# Ubiquitin-like protein 4A (UBL4A) in Homo sapiens (entries 1 to 209 of 627)

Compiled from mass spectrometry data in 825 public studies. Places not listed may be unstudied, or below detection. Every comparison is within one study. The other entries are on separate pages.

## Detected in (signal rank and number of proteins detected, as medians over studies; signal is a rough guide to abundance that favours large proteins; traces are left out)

* MDA-MB-436 cells — no. 450 of 1600 (1 study)
* HEK293 Flp-In cells — no. 1100 of 8400 (1 study)
* MDA-MB-231-LM2 cells — no. 890 of 5600 (1 study)
* LN-18 cells — no. 580 of 2300 (1 study)
* myotubes — no. 840 of 4800 (1 study)
* pelvis bone marrow — no. 900 of 5500 (1 study)
* hESC-derived organoids — no. 1100 of 7200 (1 study)
* patient-derived glioblastoma cells — no. 880 of 4100 (1 study)
* hematopoietic stem cells — no. 840 of 3500 (1 study)
* imBMEP-A cells — no. 860 of 3500 (1 study)
* leukemic stem/progenitor cells — no. 1400 of 7800 (1 study)
* pancreatic stellate cells — no. 1000 of 4200 (1 study)
* SK-BR-3 cells — no. 1200 of 5700 (2 studies, 1200 to 1300)
* H1792 cells — no. 890 of 2900 (1 study)
* vertebra bone marrow — no. 1300 of 5400 (1 study)
* mobilized peripheral blood CD34+ cells — no. 1600 of 8300 (1 study)
* H460 cells — no. 1200 of 4800 (2 studies, 1100 to 1300)
* Merkel cell carcinoma xenograft tumor (Homo sapiens with Mus musculus) — no. 1900 of 11000 (1 study)
* MDA-MB-468 cells — no. 1400 of 5600 (5 studies, 350 to 2100)
* lymphoma cell lines — no. 1800 of 9100 (1 study)
* OV81.2 cells — no. 1600 of 7200 (1 study)
* BT-549 cells — no. 1400 of 5900 (4 studies, 720 to 3400)
* Flp-In 293 cells — no. 1600 of 7700 (1 study)
* BEAS-2B cells — no. 1400 of 5100 (2 studies, 1200 to 1500)
* IMR-90 cells — no. 1600 of 7500 (1 study)
* NCI-H929 cells — no. 1800 of 8500 (1 study)
* KCNR cells — no. 1900 of 8700 (1 study)
* MFM223 and MDA-MB-231 cells — no. 1700 of 6900 (1 study)
* 1321N1 cells — no. 2100 of 11000 (1 study)
* JJN-3 cells — no. 1900 of 8400 (1 study)
* blood serum — no. 750 of 1300 (1 study)
* Mast97 cells — no. 1900 of 8700 (1 study)
* cholangiocytes — no. 1800 of 7500 (1 study)
* 2-cell embryo — no. 1600 of 6100 (1 study)
* MAST109 cells — no. 1900 of 8700 (1 study)
* skull bone marrow — no. 1400 of 4300 (1 study)
* HCT-15 cells — no. 1600 of 5900 (2 studies, 540 to 2700)
* SQ20B cells — no. 1200 of 3200 (1 study)
* vertebra — no. 1600 of 5700 (1 study)
* SW620 cells — no. 1800 of 6800 (3 studies, 1600 to 3500)
* SW480 cells — no. 1800 of 6900 (7 studies, 1200 to 2600)
* NLF cells — no. 1300 of 3600 (1 study)
* blood — no. 1300 of 3400 (1 study)
* pancreatic cancer cells — no. 1800 of 7000 (2 studies, 1300 to 2300)
* Purkinje cells — no. 1300 of 3400 (1 study)
* skull — no. 1400 of 4200 (2 studies, 1200 to 1600)
* reticulocytes — no. 750 of 1200 (1 study)
* HAP1 cells — no. 1800 of 7100 (11 studies, middle half 1400 to 2100)
* iPSC-derived midbrain dopaminergic neurons — no. 1800 of 6800 (2 studies, 1400 to 2200)
* T47D cells — no. 1500 of 4800 (7 studies, 750 to 2200)
* stem cell-derived islets — no. 1500 of 4700 (1 study)
* brain organoids (Homo sapiens with Oropouche virus) — no. 1600 of 5200 (1 study)
* thymus — no. 1200 of 3100 (1 study)
* exocrine pancreas parenchyma — no. 1700 of 5900 (1 study)
* iPSC-derived dopaminergic neurons — no. 2100 of 8800 (1 study)
* HK-2 cells (Homo sapiens with Severe acute respiratory syndrome coronavirus 2) — no. 1500 of 4300 (1 study)
* LNCaP AI cells — no. 1900 of 6700 (1 study)
* skin organoid epidermis — no. 1900 of 7100 (1 study)
* peripheral blood mononuclear cells — no. 1800 of 6300 (3 studies, 1200 to 3600)
* BeWo b30 cells — no. 1500 of 4000 (1 study)
* SK-MEL-28 cells — no. 2400 of 11000 (1 study)
* AMO-1 cells — no. 1500 of 3900 (2 studies, 970 to 2000)
* motor cortex — no. 1300 of 3000 (1 study)
* OMM2.5 cells — no. 1400 of 3400 (1 study)
* parietal cortex — no. 1400 of 3700 (1 study)
* double-positive cells — no. 1800 of 5800 (1 study)
* germinal vesicle oocytes — no. 1900 of 6000 (1 study)
* SK-MEL-147 cells — no. 2100 of 8000 (1 study)
* neurons — no. 1800 of 5800 (1 study)
* PC-3 cells — no. 2000 of 6900 (7 studies, 1300 to 2500)
* trophectoderm-like cells — no. 2300 of 8600 (1 study)
* Panc 10.05 cells — no. 1800 of 5500 (1 study)
* SCC61 cells — no. 1400 of 3300 (1 study)
* AsPC-1 cells — no. 1800 of 5300 (2 studies, 1700 to 1900)
* microglia — no. 2100 of 7200 (1 study)
* Kasumi-1 cells — no. 1700 of 4500 (3 studies, 1600 to 3300)
* K562 cells — no. 2000 of 6200 (20 studies, middle half 1500 to 2500)
* H441 cells — no. 2200 of 7700 (2 studies, 1900 to 2500)
* A2780 cells — no. 2000 of 6100 (4 studies, 1200 to 2600)
* EBC-1 cells — no. 1800 of 5000 (2 studies, 1500 to 2000)
* VCaP cells — no. 2000 of 6300 (2 studies, 1800 to 2200)
* T-REx-293 cells — no. 2100 of 7100 (2 studies, 1900 to 2400)
* BT-20 cells — no. 2000 of 6000 (2 studies, 1700 to 2300)
* U1 cells (Homo sapiens with Human immunodeficiency virus 1) — no. 2000 of 6400 (1 study)
* Hep3B2.1-7 cells — no. 2100 of 6600 (1 study)
* NCI-H660 cells — no. 2500 of 9500 (1 study)
* HEK293 cells — no. 2100 of 6800 (37 studies, middle half 1600 to 2400)
* SK-MEL-2 cells — no. 2100 of 6600 (1 study)
* AC16 cells — no. 2100 of 6500 (2 studies, 1700 to 2400)
* blastocyst — no. 1900 of 5800 (1 study)
* SH-SY5Y cells — no. 2200 of 7300 (12 studies, middle half 2000 to 2500)
* prostate cancer organoids — no. 2200 of 7100 (1 study)
* neutrophils — no. 1600 of 3800 (2 studies, 910 to 2200)
* BT-474 cells — no. 2000 of 5800 (4 studies, 1400 to 2500)
* LNCaP cells — no. 2000 of 6300 (5 studies, 1300 to 2700)
* MD55A3 cells — no. 2300 of 7700 (1 study)
* lung adenocarcinoma cells — no. 2200 of 7100 (2 studies, 1300 to 3100)
* HCC1937 cells — no. 1700 of 4100 (1 study)
* MDA-MB-415 cells — no. 1600 of 4000 (1 study)
* cervical squamous cell carcinoma cells — no. 2100 of 6300 (1 study)
* KYSE-270 cells — no. 2400 of 8300 (1 study)
* substantia nigra — no. 1900 of 5000 (2 studies, 1600 to 2100)
* sensorimotor cortex — no. 1500 of 3200 (1 study)
* middle temporal gyrus — no. 1500 of 3200 (1 study)
* A431 cells — no. 2300 of 7900 (3 studies, 1900 to 3200)
* CD4+ CAR-T cells — no. 1900 of 5100 (1 study)
* melanoma tumor — no. 1400 of 2700 (1 study)
* SUM159PT cells — no. 2000 of 5600 (5 studies, 1400 to 3800)
* premotor cortex — no. 1600 of 3700 (1 study)
* colon cancer cells — no. 2100 of 6100 (1 study)
* SNU-C5 cells (Homo sapiens with Escherichia coli) — no. 2500 of 9100 (1 study)
* SeAx cells — no. 1600 of 3500 (1 study)
* BE(2)-C cells — no. 1600 of 3500 (1 study)
* KM12SM cells — no. 2200 of 6700 (1 study)
* colon organoids — no. 2300 of 7500 (1 study)
* JSQ-3 cells — no. 1500 of 3300 (1 study)
* low-grade serous ovarian carcinoma cell lines — no. 2000 of 5500 (1 study)
* carotid atherosclerotic plaque — no. 1800 of 4400 (1 study)
* HEK293T cells (Homo sapiens with Severe acute respiratory syndrome coronavirus 2) — no. 2000 of 5200 (1 study)
* intestine — no. 1300 of 2200 (1 study)
* pancreatic islets — no. 2300 of 6900 (1 study)
* SF188 cells — no. 1400 of 2800 (1 study)
* entorhinal cortex — no. 1900 of 4800 (1 study)
* 451Lu cells — no. 1700 of 4000 (1 study)
* pancreatic cancer cell lines — no. 1600 of 3500 (1 study)
* MCF-7 cells — no. 2000 of 5000 (27 studies, middle half 1500 to 2300)
* pelvis — no. 2000 of 5400 (1 study)
* 293T cells (Homo sapiens with Severe acute respiratory syndrome coronavirus 2) — no. 2400 of 7600 (1 study)
* SW1990 cells — no. 2300 of 7000 (1 study)
* SNU-C5 cells — no. 2500 of 8000 (1 study)
* HMy2.C1R cells — no. 2400 of 7700 (1 study)
* MelJuSo cells — no. 2300 of 6700 (1 study)
* hTERT RPE-1 cells — no. 2400 of 7100 (3 studies, 2100 to 3700)
* NCI-H1975 cells — no. 2500 of 7900 (1 study)
* LPS141 cells — no. 2300 of 6600 (1 study)
* HPAF-II cells — no. 1600 of 3400 (2 studies, 880 to 2400)
* hippocampus — no. 1800 of 4200 (3 studies, 1800 to 2100)
* OECM-1 cells — no. 2300 of 6700 (1 study)
* kidney tubules — no. 2000 of 5000 (1 study)
* U-87 MG cells — no. 2400 of 7400 (3 studies, 1800 to 2800)
* HMC3 cells — no. 2500 of 8100 (2 studies, 2000 to 3000)
* heart — no. 1600 of 3100 (2 studies, 670 to 2500)
* Jurkat cells — no. 2300 of 6500 (14 studies, middle half 1800 to 2700)
* melanoma — no. 2400 of 7300 (3 studies, 1700 to 2500)
* SupT1 cells — no. 1400 of 2300 (1 study)
* CD4+CCR6+ T cells — no. 2000 of 5000 (1 study)
* SK-N-BE(2) cells — no. 2300 of 6600 (2 studies, 1100 to 3500)
* medulloblastoma tumor — no. 2600 of 8300 (1 study)
* granulosa cells — no. 2200 of 5700 (1 study)
* OE19 cells — no. 1600 of 3200 (1 study)
* CD8+ CAR-T cells — no. 2300 of 6400 (1 study)
* RKO cells — no. 2300 of 6500 (6 studies, 1500 to 4200)
* LS180 cells — no. 3000 of 11000 (1 study)
* perirhinal cortex — no. 2000 of 4900 (1 study)
* NCI-H2030 cells — no. 2300 of 6200 (1 study)
* U2OS cells — no. 2400 of 6600 (13 studies, middle half 1900 to 3100)
* pheochromocytoma cells — no. 1700 of 3600 (1 study)
* HEK293T cells — no. 2100 of 5400 (43 studies, middle half 1400 to 2900)
* coronary artery endothelial cells — no. 2000 of 4700 (3 studies, 840 to 2700)
* DAOY cells — no. 2200 of 5900 (2 studies, 1100 to 3400)
* PANC-1 and stellate cell co-culture — no. 1300 of 2000 (1 study)
* pancreatic neuroendocrine neoplasm — no. 2500 of 7000 (1 study)
* SNU-423 cells — no. 2400 of 6600 (1 study)
* prefrontal cortex — no. 2700 of 8500 (1 study)
* SaOS-2 cells — no. 2500 of 7000 (1 study)
* white matter — no. 2400 of 6900 (1 study)
* THP-1 cells — no. 2300 of 6000 (11 studies, middle half 2100 to 3300)
* H1299 cells — no. 2300 of 5900 (2 studies, 1900 to 2700)
* prostate tumor orthograft (Homo sapiens with Mus musculus) — no. 1600 of 3000 (1 study)
* SK-N-SH cells (Homo sapiens with Severe acute respiratory syndrome coronavirus 2) — no. 2000 of 4600 (1 study)
* OE33 cells — no. 2200 of 5500 (1 study)
* 293T cells — no. 2200 of 5400 (2 studies, 2000 to 2400)
* platelets — no. 1800 of 3500 (4 studies, 1600 to 2300)
* endothelial colony forming cells — no. 2700 of 8300 (1 study)
* RPTEC/TERT1 cells — no. 1900 of 4000 (1 study)
* glioma stem cells — no. 2500 of 7000 (3 studies, 2500 to 3200)
* MEL202 R625G-DEG cells — no. 2700 of 7900 (1 study)
* neural progenitor cells — no. 2600 of 7300 (3 studies, 2500 to 3200)
* UM-UC-3 cells — no. 2200 of 5200 (1 study)
* adrenal gland — no. 2400 of 6300 (3 studies, 1000 to 2500)
* temporal lobe — no. 1900 of 3800 (1 study)
* GP2d cells — no. 2400 of 6200 (1 study)
* GAMG cells — no. 2500 of 7000 (2 studies, 2400 to 2700)
* kidney tubulointerstitium — no. 2500 of 6800 (1 study)
* 22Rv1 cells — no. 2200 of 5200 (7 studies, 1400 to 3100)
* Ramos cells — no. 2500 of 6600 (3 studies, 1900 to 2700)
* HCT116 cells — no. 2300 of 5800 (25 studies, middle half 1900 to 2500)
* induced hepatocytes — no. 2300 of 5900 (1 study)
* left atrium — no. 2200 of 5300 (1 study)
* Panc-1 cells — no. 2400 of 6200 (6 studies, 1400 to 2900)
* endometrium — no. 1900 of 4000 (1 study)
* Huh7 cells (Homo sapiens with Severe acute respiratory syndrome coronavirus 2) — no. 2400 of 5900 (2 studies, 1900 to 2900)
* MRC-5 cells — no. 2100 of 4700 (2 studies, 1600 to 2700)
* OCI-AML2 cells — no. 2200 of 5200 (2 studies, 1600 to 2900)
* H9 embryonic stem cells — no. 2100 of 4600 (1 study)
* MV4-11 cells — no. 2500 of 6300 (6 studies, 1700 to 3500)
* A1847 cells — no. 2100 of 4400 (1 study)
* Calu-3 cells (Homo sapiens with Severe acute respiratory syndrome coronavirus 2) — no. 2700 of 7400 (3 studies, 2300 to 3300)
* EA.hy926 cells — no. 2800 of 7900 (2 studies, 2500 to 3100)
* pericytes (Homo sapiens with Severe acute respiratory syndrome coronavirus 2) — no. 2500 of 6500 (1 study)
* OVCAR-8 cells — no. 2400 of 6000 (1 study)
* rectal cancer — no. 2000 of 4000 (1 study)
* RERF-LC-KJ cells — no. 1800 of 3300 (1 study)
* KM12C cells — no. 2600 of 6800 (1 study)
* pericytes (Homo sapiens with Human immunodeficiency virus 1 with Severe acute respiratory syndrome coronavirus 2) — no. 2600 of 6500 (1 study)
* H226 cells — no. 1800 of 3100 (1 study)
* medulla oblongata — no. 1700 of 2900 (1 study)
* HEK293A cells — no. 2100 of 4400 (1 study)
* HL-60 cells — no. 2400 of 5700 (3 studies, 990 to 3900)